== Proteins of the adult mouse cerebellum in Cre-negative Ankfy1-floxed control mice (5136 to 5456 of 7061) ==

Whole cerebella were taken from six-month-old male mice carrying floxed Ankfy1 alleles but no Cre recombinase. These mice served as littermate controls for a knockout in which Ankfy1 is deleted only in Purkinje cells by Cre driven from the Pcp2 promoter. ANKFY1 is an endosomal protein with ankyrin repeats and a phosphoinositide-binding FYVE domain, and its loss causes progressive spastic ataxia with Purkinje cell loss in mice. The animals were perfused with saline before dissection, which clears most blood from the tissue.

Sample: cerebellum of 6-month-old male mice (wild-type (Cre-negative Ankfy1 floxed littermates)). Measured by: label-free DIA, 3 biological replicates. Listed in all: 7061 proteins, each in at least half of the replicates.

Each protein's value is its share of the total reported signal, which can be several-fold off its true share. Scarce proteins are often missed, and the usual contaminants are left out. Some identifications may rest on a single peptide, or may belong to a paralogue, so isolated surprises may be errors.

• Conserved oligomeric Golgi complex subunit 5 (Cog5)	5.7 ppm
• Galactosylgalactosylxylosylprotein 3-beta-glucuronosyltransferase 3 (B3gat3)	5.7 ppm
• Cadherin-5 (Cdh5)	5.7 ppm
• Amyloid-beta A4 precursor protein-binding family A member 2 (Apba2)	5.7 ppm
• Protein disulfide isomerase Creld2 (Creld2)	5.6 ppm
• Zinc finger protein 219 (Znf219)	5.6 ppm
• Band 4.1-like protein 4B (Epb41l4b)	5.6 ppm
• 5'-3' exoribonuclease 1 (Xrn1)	5.6 ppm
• Kinase non-catalytic C-lobe domain-containing protein 1 (Kndc1)	5.6 ppm
• Probable ATP-dependent RNA helicase DDX56 (Ddx56)	5.6 ppm
• Ubiquitin carboxyl-terminal hydrolase 48 (Usp48)	5.6 ppm
• DDB1- and CUL4-associated factor 5 (Dcaf5)	5.6 ppm
• Capping protein-inhibiting regulator of actin dynamics (Cracd)	5.6 ppm
• Cyclic AMP-dependent transcription factor ATF-2 (Atf2)	5.6 ppm
• Copper-transporting ATPase 1 (Atp7a)	5.6 ppm
• Thialysine N-epsilon-acetyltransferase (Sat2)	5.6 ppm
• A-kinase anchor protein 8-like (Akap8l)	5.6 ppm
• Oligophrenin-1 (Ophn1)	5.6 ppm
• Zinc finger MYM-type protein 4 (Zmym4)	5.6 ppm
• 2-(3-amino-3-carboxypropyl)histidine synthase subunit 1 (Dph1)	5.6 ppm
• Nuclear distribution protein nudE homolog 1 (Nde1)	5.6 ppm
• Calcium/calmodulin-dependent protein kinase II inhibitor 2 (Camk2n2)	5.6 ppm
• Leucine-rich repeat protein SHOC-2 (Shoc2)	5.6 ppm
• Voltage-dependent N-type calcium channel subunit alpha-1B (Cacna1b)	5.6 ppm
• Serine/threonine-protein kinase TAO2 (Taok2)	5.6 ppm
• Epithelial discoidin domain-containing receptor 1 (Ddr1)	5.6 ppm
• Transmembrane protein 161A (Tmem161a)	5.6 ppm
• Protein orai-2 (Orai2)	5.5 ppm
• Striatin-interacting protein 1 (Strip1)	5.5 ppm
• Serine/threonine-protein kinase 32A (Stk32a)	5.5 ppm
• NAD-dependent protein deacetylase sirtuin-3 (Sirt3)	5.5 ppm
• Serine/threonine-protein kinase 38 (Stk38)	5.5 ppm
• Transcription factor COE1 (Ebf1)	5.5 ppm
• Perilipin-4 (Plin4)	5.5 ppm
• Neuronal pentraxin receptor (Nptxr)	5.5 ppm
• Pituitary adenylate cyclase-activating polypeptide type I receptor (Adcyap1r1)	5.5 ppm
• Transmembrane protein 209 (Tmem209)	5.5 ppm
• BCL2/adenovirus E1B 19 kDa protein-interacting protein 3 (Bnip3)	5.5 ppm
• Pre-mRNA-splicing factor SLU7 (Slu7)	5.5 ppm
• Platelet endothelial cell adhesion molecule (Pecam1)	5.5 ppm
• Androgen-induced gene 1 protein (Aig1)	5.5 ppm
• Sorting nexin-15 (Snx15)	5.5 ppm
• Anaphase-promoting complex subunit 4 (Anapc4)	5.5 ppm
• Unconventional myosin-Ie (Myo1e)	5.5 ppm
• Bcl-2-like protein 2 (Bcl2l2)	5.5 ppm
• Bifunctional arginine demethylase and lysyl-hydroxylase JMJD6 (Jmjd6)	5.5 ppm
• Cadherin-10 (Cdh10)	5.5 ppm
• Stromal cell-derived factor 2 (Sdf2)	5.5 ppm
• Mitochondrial 10-formyltetrahydrofolate dehydrogenase (Aldh1l2)	5.5 ppm
• Carboxy-terminal domain RNA polymerase II polypeptide A small phosphatase 1 (Ctdsp1)	5.5 ppm
• Diacylglycerol kinase alpha (Dgka)	5.5 ppm
• SHC-transforming protein 3 (Shc3)	5.5 ppm
• Serine/threonine-protein phosphatase 6 regulatory ankyrin repeat subunit A (Ankrd28)	5.5 ppm
• Mitochondrial glutathione transporter SLC25A40 (Slc25a40)	5.5 ppm
• Protein shisa-8 (Shisa8)	5.5 ppm
• IQ calmodulin-binding motif-containing protein 1 (Iqcb1)	5.5 ppm
• Interleukin-1 receptor accessory protein-like 1 (Il1rapl1)	5.5 ppm
• DNA topoisomerase 3-beta-1 (Top3b)	5.5 ppm
• Probable RNA polymerase II nuclear localization protein SLC7A6OS (Slc7a6os)	5.5 ppm
• Transmembrane protein 240 (Tmem240)	5.4 ppm
• Zinc finger protein 593 (Znf593)	5.4 ppm
• Protein Shroom2 (Shroom2)	5.4 ppm
• Mitogen-activated protein kinase 8 (Mapk8)	5.4 ppm
• Mediator of RNA polymerase II transcription subunit 4 (Med4)	5.4 ppm
• pre-mRNA 3' end processing protein WDR33 (Wdr33)	5.4 ppm
• 26S proteasome non-ATPase regulatory subunit 10 (Psmd10)	5.4 ppm
• Zinc finger CCCH domain-containing protein 15 (Zc3h15)	5.4 ppm
• EKC/KEOPS complex subunit Tprkb (Tprkb)	5.4 ppm
• Polypeptide N-acetylgalactosaminyltransferase 16 (Galnt16)	5.4 ppm
• Prolyl-tRNA synthetase associated domain-containing protein 1 (Prorsd1)	5.4 ppm
• Broad substrate specificity ATP-binding cassette transporter ABCG2 (Abcg2)	5.4 ppm
• Paired amphipathic helix protein Sin3b (Sin3b)	5.4 ppm
• Lysosomal phospholipase A and acyltransferase (Pla2g15)	5.4 ppm
• Galactose-1-phosphate uridylyltransferase (Galt)	5.4 ppm
• UDP-N-acetylglucosamine transferase subunit ALG13 (Alg13)	5.4 ppm
• KN motif and ankyrin repeat domain-containing protein 3 (Kank3)	5.4 ppm
• Choline kinase alpha (Chka)	5.4 ppm
• LETM1 domain-containing protein 1 (Letmd1)	5.4 ppm
• DDB1- and CUL4-associated factor 7 (Dcaf7)	5.4 ppm
• La-related protein 4B (Larp4b)	5.4 ppm
• ADP-ribosylation factor-like protein 6-interacting protein 4 (Arl6ip4)	5.4 ppm
• Peroxisomal N(1)-acetyl-spermine/spermidine oxidase (Paox)	5.3 ppm
• Cytoplasmic polyadenylation element-binding protein 2 (Cpeb2)	5.3 ppm
• Syndecan-3 (Sdc3)	5.3 ppm
• Kalirin (Kalrn)	5.3 ppm
• DNA polymerase delta catalytic subunit (Pold1)	5.3 ppm
• MICAL-like protein 1 (Micall1)	5.3 ppm
• Tetratricopeptide repeat protein 5 (Ttc5)	5.3 ppm
• Solute carrier family 35 member B1 (Slc35b1)	5.3 ppm
• Zinc finger MYND domain-containing protein 11 (Zmynd11)	5.3 ppm
• WD repeat-containing protein 43 (Wdr43)	5.3 ppm
• Integrator complex subunit 6 (Ints6)	5.3 ppm
• tRNA (guanine(37)-N(1))-methyltransferase (Trmt5)	5.3 ppm
• Acyl-CoA synthetase short-chain family member 3, mitochondrial (Acss3)	5.3 ppm
• Dual serine/threonine and tyrosine protein kinase (Dstyk)	5.3 ppm
• Sodium/calcium exchanger 3 (Slc8a3)	5.3 ppm
• Nuclear receptor corepressor 1 (Ncor1)	5.3 ppm
• Upstream-binding protein 1 (Ubp1)	5.3 ppm
• Netrin receptor UNC5C (Unc5c)	5.3 ppm
• Syntaxin-3 (Stx3)	5.3 ppm
• STARD3 N-terminal-like protein (Stard3nl)	5.3 ppm
• Small ribosomal subunit protein mS35 (Mrps35)	5.3 ppm
• Tensin-2 (Tns2)	5.3 ppm
• M-phase phosphoprotein 6 (Mphosph6)	5.3 ppm
• Maspardin (Spg21)	5.3 ppm
• Regulator of microtubule dynamics protein 2 (Rmdn2)	5.3 ppm
• Leucine-rich repeat transmembrane neuronal protein 3 (Lrrtm3)	5.3 ppm
• DENN domain-containing protein 1A (Dennd1a)	5.3 ppm
• tRNA wybutosine-synthesizing protein 5 (Tyw5)	5.3 ppm
• Bis(5'-adenosyl)-triphosphatase enpp4 (Enpp4)	5.3 ppm
• Polyhomeotic-like protein 3 (Phc3)	5.2 ppm
• Atypical kinase COQ8B, mitochondrial (Coq8b)	5.2 ppm
• Ceramide glucosyltransferase (Ugcg)	5.2 ppm
• Serine hydrolase-like protein (Serhl)	5.2 ppm
• von Willebrand factor (Vwf)	5.2 ppm
• Pro-MCH (Pmch)	5.2 ppm
• N6-Methyl-AMP deaminase (Mapda)	5.2 ppm
• Tudor domain-containing protein 3 (Tdrd3)	5.2 ppm
• Phosphatidylinositol-3,5-bisphosphate 3-phosphatase MTMR4 (Mtmr4)	5.2 ppm
• TBC1 domain family member 1 (Tbc1d1)	5.2 ppm
• Endothelial cell-selective adhesion molecule (Esam)	5.2 ppm
• Nuclear envelope pore membrane protein POM 121 (Pom121)	5.2 ppm
• Long-chain fatty acid transport protein 2 (Slc27a2)	5.2 ppm
• Serine/arginine-rich splicing factor 9 (Srsf9)	5.2 ppm
• GTP-binding protein 4 (Gtpbp4)	5.2 ppm
• Small ribosomal subunit protein uS14 (Rps29)	5.2 ppm
• Huntingtin-interacting protein K (Hypk)	5.2 ppm
• E3 ubiquitin-protein ligase XIAP (Xiap)	5.2 ppm
• E3 ubiquitin-protein ligase SHPRH (Shprh)	5.2 ppm
• Cadherin-7 (Cdh7)	5.2 ppm
• Peroxisomal membrane protein 2 (Pxmp2)	5.2 ppm
• Bromodomain-containing protein 1 (Brd1)	5.2 ppm
• Transcription initiation factor TFIID subunit 11 (Taf11)	5.2 ppm
• FERM domain-containing protein 4A (Frmd4a)	5.2 ppm
• Glycerol-3-phosphate acyltransferase 4 (Gpat4)	5.1 ppm
• Integrin alpha-1 (Itga1)	5.1 ppm
• Heparan-alpha-glucosaminide N-acetyltransferase (Hgsnat)	5.1 ppm
• Transcriptional adapter 1 (Tada1)	5.1 ppm
• Ribonuclease P protein subunit p30 (Rpp30)	5.1 ppm
• Upstream stimulatory factor 2 (Usf2)	5.1 ppm
• Sodium bicarbonate cotransporter 3 (Slc4a7)	5.1 ppm
• Breast cancer metastasis-suppressor 1-like protein (Brms1l)	5.1 ppm
• Protein arginine N-methyltransferase 9 (Prmt9)	5.1 ppm
• Zinc finger protein 148 (Znf148)	5.1 ppm
• Nonsense-mediated mRNA decay factor SMG7 (Smg7)	5.1 ppm
• Endoplasmic reticulum mannosyl-oligosaccharide 1,2-alpha-mannosidase (Man1b1)	5.1 ppm
• mRNA-capping enzyme (Rngtt)	5.1 ppm
• Cilia- and flagella-associated protein 410 (Cfap410)	5.1 ppm
• CST complex subunit TEN1 (Ten1)	5.1 ppm
• Diacylglycerol lipase-beta (Daglb)	5.1 ppm
• N-acetyltaurine hydrolase (Pter)	5.1 ppm
• Palmitoyltransferase ZDHHC20 (Zdhhc20)	5.1 ppm
• Ubiquitin carboxyl-terminal hydrolase 22 (Usp22)	5.1 ppm
• Integrin beta-3 (Itgb3)	5.1 ppm
• Protein DENND6A (Dennd6a)	5.1 ppm
• Deoxyribonuclease TATDN1 (Tatdn1)	5.1 ppm
• 85/88 kDa calcium-independent phospholipase A2 (Pla2g6)	5.1 ppm
• Protein O-mannosyl-transferase TMEM260 (Tmem260)	5.1 ppm
• Leucine zipper putative tumor suppressor 3 (Lzts3)	5 ppm
• Sodium-dependent multivitamin transporter (Slc5a6)	5 ppm
• Cell division cycle protein 27 homolog (Cdc27)	5 ppm
• MAP kinase-activated protein kinase 2 (Mapkapk2)	5 ppm
• Muskelin (Mkln1)	5 ppm
• Integrin alpha-7 (Itga7)	5 ppm
• BRCA2 and CDKN1A-interacting protein (Bccip)	5 ppm
• Exosome complex component CSL4 (Exosc1)	5 ppm
• Hydroxylysine kinase (Hykk)	5 ppm
• Aftiphilin (Aftph)	5 ppm
• High mobility group protein 20A (Hmg20a)	5 ppm
• SH3 and PX domain-containing protein 2B (Sh3pxd2b)	5 ppm
• Mitogen-activated protein kinase kinase kinase kinase 2 (Map4k2)	5 ppm
• Microsomal triglyceride transfer protein large subunit (Mttp)	5 ppm
• Growth/differentiation factor 10 (Gdf10)	5 ppm
• Tumor necrosis factor alpha-induced protein 8 (Tnfaip8)	5 ppm
• Dehydrogenase/reductase SDR family member 11 (Dhrs11)	5 ppm
• Type II inositol 1,4,5-trisphosphate 5-phosphatase (Inpp5b)	5 ppm
• Nucleobindin-2 (Nucb2)	5 ppm
• Zinc fingers and homeoboxes protein 3 (Zhx3)	5 ppm
• Serine/threonine-protein phosphatase 4 regulatory subunit 2 (Ppp4r2)	5 ppm
• NPC intracellular cholesterol transporter 1 (Npc1)	5 ppm
• Replication protein A 14 kDa subunit (Rpa3)	5 ppm
• Myeloid differentiation primary response protein MyD88 (Myd88)	5 ppm
• Ig gamma-1 chain C region, membrane-bound form (Ighg1)	5 ppm
• Mitochondrial antiviral-signaling protein (Mavs)	5 ppm
• Frizzled-1 (Fzd1)	5 ppm
• Tax1-binding protein 1 homolog (Tax1bp1)	5 ppm
• Lysosomal acid lipase/cholesteryl ester hydrolase (Lipa)	5 ppm
• Alpha-1-antitrypsin 1-2 (Serpina1b)	5 ppm
• Bone morphogenetic protein receptor type-2 (Bmpr2)	5 ppm
• ATPase family gene 2 protein homolog A (Afg2a)	5 ppm
• Protein yippee-like 5 (Ypel5)	4.9 ppm
• Dimethyladenosine transferase 1, mitochondrial (Tfb1m)	4.9 ppm
• Cytochrome b-245 chaperone 1 (Cybc1)	4.9 ppm
• C-Jun-amino-terminal kinase-interacting protein 1 (Mapk8ip1)	4.9 ppm
• Ubiquitin carboxyl-terminal hydrolase 30 (Usp30)	4.9 ppm
• KN motif and ankyrin repeat domain-containing protein 4 (Kank4)	4.9 ppm
• Negative elongation factor D (Nelfcd)	4.9 ppm
• Serine/threonine-protein phosphatase 2B catalytic subunit gamma isoform (Ppp3cc)	4.9 ppm
• FYVE, RhoGEF and PH domain-containing protein 4 (Fgd4)	4.9 ppm
• KAT8 regulatory NSL complex subunit 3 (Kansl3)	4.9 ppm
• Signal peptidase complex catalytic subunit SEC11C (Sec11c)	4.9 ppm
• G protein-coupled receptor kinase 3 (Grk3)	4.9 ppm
• Zinc finger protein 521 (Znf521)	4.9 ppm
• D-ribitol-5-phosphate cytidylyltransferase (Crppa)	4.9 ppm
• tRNA-splicing endonuclease subunit Sen34 (Tsen34)	4.9 ppm
• Forkhead box protein K2 (Foxk2)	4.9 ppm
• Ribosome biogenesis protein BOP1 (Bop1)	4.9 ppm
• Sodium-dependent neutral amino acid transporter B(0)AT2 (Slc6a15)	4.9 ppm
• RNA-binding motif, single-stranded-interacting protein 3 (Rbms3)	4.9 ppm
• Pre-mRNA-processing factor 40 homolog B (Prpf40b)	4.9 ppm
• Transmembrane 9 superfamily member 1 (Tm9sf1)	4.9 ppm
• Multivesicular body subunit 12B (Mvb12b)	4.9 ppm
• Guanine nucleotide-binding protein-like 3 (Gnl3)	4.9 ppm
• G-protein coupled receptor family C group 5 member C (Gprc5c)	4.9 ppm
• Rho guanine nucleotide exchange factor 17 (Arhgef17)	4.9 ppm
• Coiled-coil domain-containing protein 120 (Ccdc120)	4.9 ppm
• Fructose-2,6-bisphosphatase TIGAR (Tigar)	4.9 ppm
• Sodium- and chloride-dependent transporter XTRP3B (Slc6a20b)	4.9 ppm
• Jupiter microtubule associated homolog 1 (Jpt1)	4.9 ppm
• Ribonucleoside-diphosphate reductase subunit M2 B (Rrm2b)	4.9 ppm
• Contactin-4 (Cntn4)	4.9 ppm
• Transcription elongation factor A protein-like 1 (Tceal1)	4.9 ppm
• Inhibitor of nuclear factor kappa-B kinase subunit beta (Ikbkb)	4.8 ppm
• Gamma-aminobutyric acid receptor subunit beta-1 (Gabrb1)	4.8 ppm
• Small ribosomal subunit protein mS31 (Mrps31)	4.8 ppm
• Dystrobrevin beta (Dtnb)	4.8 ppm
• PRKR-interacting protein 1 (Prkrip1)	4.8 ppm
• Membrane progestin receptor delta (Paqr6)	4.8 ppm
• Bromodomain-containing protein 9 (Brd9)	4.8 ppm
• Corticotropin-releasing factor receptor 1 (Crhr1)	4.8 ppm
• Failed axon connections homolog (Faxc)	4.8 ppm
• Transmembrane protein 186 (Tmem186)	4.8 ppm
• Transmembrane protein 151B (Tmem151b)	4.8 ppm
• Hexokinase-2 (Hk2)	4.8 ppm
• F-box/SPRY domain-containing protein 1 (Fbxo45)	4.8 ppm
• Cytokine receptor-like factor 3 (Crlf3)	4.8 ppm
• Large ribosomal subunit protein bL27m (Mrpl27)	4.8 ppm
• Netrin receptor UNC5B (Unc5b)	4.8 ppm
• Glutamyl aminopeptidase (Enpep)	4.8 ppm
• Alpha-catulin (Ctnnal1)	4.8 ppm, found in 2 of 3
• Lysosomal alpha-mannosidase (Man2b1)	4.8 ppm
• Podocalyxin (Podxl)	4.8 ppm
• Echinoderm microtubule-associated protein-like 3 (Eml3)	4.8 ppm
• Voltage-dependent calcium channel gamma-8 subunit (Cacng8)	4.8 ppm
• Aladin (Aaas)	4.8 ppm
• Small ribosomal subunit protein bS6m (Mrps6)	4.8 ppm
• Phospholipid-transporting ATPase ABCA3 (Abca3)	4.8 ppm
• CREB-regulated transcription coactivator 2 (Crtc2)	4.8 ppm
• Protein phosphatase 1 regulatory subunit 3E (Ppp1r3e)	4.8 ppm
• Inverted formin-2 (Inf2)	4.8 ppm
• Porphobilinogen deaminase (Hmbs)	4.8 ppm
• Cadherin-11 (Cdh11)	4.8 ppm
• Mothers against decapentaplegic homolog 2 (Smad2)	4.8 ppm
• Mitogen-activated protein kinase kinase kinase 4 (Map3k4)	4.7 ppm
• Palmitoyltransferase ZDHHC14 (Zdhhc14)	4.7 ppm
• Cytochrome P450 20A1 (Cyp20a1)	4.7 ppm
• Kinesin-like protein KIF3C (Kif3c)	4.7 ppm
• Golgi reassembly-stacking protein 1 (Gorasp1)	4.7 ppm
• Telomere-associated protein RIF1 (Rif1)	4.7 ppm
• Bromodomain-containing protein 7 (Brd7)	4.7 ppm
• Plasmolipin (Pllp)	4.7 ppm
• Semaphorin-4A (Sema4a)	4.7 ppm
• SEC14-like protein 1 (Sec14l1)	4.7 ppm
• RNA-binding protein NOB1 (Nob1)	4.7 ppm
• Double-stranded RNA-specific editase 1 (Adarb1)	4.7 ppm
• Solute carrier family 25 member 16 (Slc25a16)	4.7 ppm
• PAN2-PAN3 deadenylation complex subunit Pan3 (Pan3)	4.7 ppm
• Cyclin-dependent kinase 7 (Cdk7)	4.7 ppm
• Eukaryotic elongation factor 2 kinase (Eef2k)	4.7 ppm
• DNA repair protein XRCC1 (Xrcc1)	4.7 ppm
• GTP-binding protein REM 2 (Rem2)	4.7 ppm
• Tumor protein D53 (Tpd52l1)	4.7 ppm
• Ubiquitin carboxyl-terminal hydrolase 20 (Usp20)	4.7 ppm
• OTU domain-containing protein 4 (Otud4)	4.7 ppm
• Peroxisomal membrane protein PMP34 (Slc25a17)	4.7 ppm
• Homer protein homolog 2 (Homer2)	4.7 ppm
• H/ACA ribonucleoprotein complex subunit 3 (Nop10)	4.7 ppm
• Potassium voltage-gated channel subfamily KQT member 2 (Kcnq2)	4.7 ppm
• Leukotriene-B4 omega-hydroxylase 3 (Cyp4f14)	4.7 ppm
• ER degradation-enhancing alpha-mannosidase-like protein 3 (Edem3)	4.7 ppm
• Ran-binding protein 10 (Ranbp10)	4.7 ppm
• Negative elongation factor E (Nelfe)	4.7 ppm
• Proteolipid protein 2 (Plp2)	4.7 ppm
• FAST kinase domain-containing protein 2, mitochondrial (Fastkd2)	4.7 ppm
• Divergent protein kinase domain 1B (Dipk1b)	4.7 ppm
• Palladin (Palld)	4.7 ppm
• G protein-activated inward rectifier potassium channel 3 (Kcnj9)	4.6 ppm
• Corticoliberin (Crh)	4.6 ppm
• Protein S100-A10 (S100a10)	4.6 ppm
• LIM domain-containing protein 2 (Limd2)	4.6 ppm
• Lanosterol synthase (Lss)	4.6 ppm
• Ras GTPase-activating protein 2 (Rasa2)	4.6 ppm
• Histone deacetylase 8 (Hdac8)	4.6 ppm
• Tax1-binding protein 3 (Tax1bp3)	4.6 ppm
• Integrator complex subunit 5 (Ints5)	4.6 ppm
• ADP-dependent glucokinase (Adpgk)	4.6 ppm
• TLC domain-containing protein 4 (Tlcd4)	4.6 ppm
• Zinc finger protein ZPR1 (Zpr1)	4.6 ppm
• Tetratricopeptide repeat protein 27 (Ttc27)	4.6 ppm
• Ankyrin repeat and LEM domain-containing protein 2 (Ankle2)	4.6 ppm
• Melanoma-associated antigen E1 (Magee1)	4.6 ppm
• 1-acylglycerol-3-phosphate O-acyltransferase ABHD5 (Abhd5)	4.6 ppm
• Anaphase-promoting complex subunit 7 (Anapc7)	4.6 ppm
• Ribosomal protein S6 kinase alpha-4 (Rps6ka4)	4.6 ppm
• Coiled-coil domain-containing protein 12 (Ccdc12)	4.6 ppm
• Elongin-A (Eloa)	4.6 ppm
• Dol-P-Man:Man(5)GlcNAc(2)-PP-Dol alpha-1,3-mannosyltransferase (Alg3)	4.6 ppm
• Solute carrier family 35 member G2 (Slc35g2)	4.6 ppm
• INO80 complex subunit C (Ino80c)	4.6 ppm
• Gem-associated protein 6 (Gemin6)	4.6 ppm
• Transcription factor JunD (Jund)	4.6 ppm
• High affinity cAMP-specific and IBMX-insensitive 3',5'-cyclic phosphodiesterase 8A (Pde8a)	4.6 ppm
• Extracellular superoxide dismutase [Cu-Zn] (Sod3)	4.6 ppm
• Zinc finger CCCH domain-containing protein 11A (Zc3h11a)	4.6 ppm
• Male-enhanced antigen 1 (Mea1)	4.6 ppm
• Zinc finger protein 771 (Znf771)	4.6 ppm
• Dopamine beta-hydroxylase (Dbh)	4.6 ppm
• Centrin-3 (Cetn3)	4.6 ppm
• Ubiquitin carboxyl-terminal hydrolase 11 (Usp11)	4.6 ppm
• Endoplasmic reticulum-Golgi intermediate compartment protein 2 (Ergic2)	4.5 ppm
• Lysophosphatidylcholine acyltransferase 2 (Lpcat2)	4.5 ppm